Schizosaccharomyces pombe spo14 (Membrane glycoprotein spo14) [Q10659]

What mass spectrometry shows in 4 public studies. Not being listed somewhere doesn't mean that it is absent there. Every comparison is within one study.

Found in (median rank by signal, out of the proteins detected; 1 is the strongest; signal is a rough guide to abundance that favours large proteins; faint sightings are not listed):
cultured cells [#980 of 2400 (3 studies, 820 to 1200)]

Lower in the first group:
thiamine (4 h, slp1 repression) vs 0 h, in fission yeast p41-nmt1:slp1 cells grown in EMM: 1.6x (n=4)
thiamine (5 h, slp1 repression) vs 0 h, in fission yeast p41-nmt1:slp1 cells grown in EMM: 1.5x (n=4)
thiamine (6 h, slp1 repression) vs 0 h, in fission yeast p41-nmt1:slp1 cells grown in EMM: 1.5x (n=4)
phosphate starvation for 12 h vs phosphate-replete medium, in culture medium of Schizosaccharomyces pombe cells grown in defined synthetic medium for 12 h: 2.1x (n=3)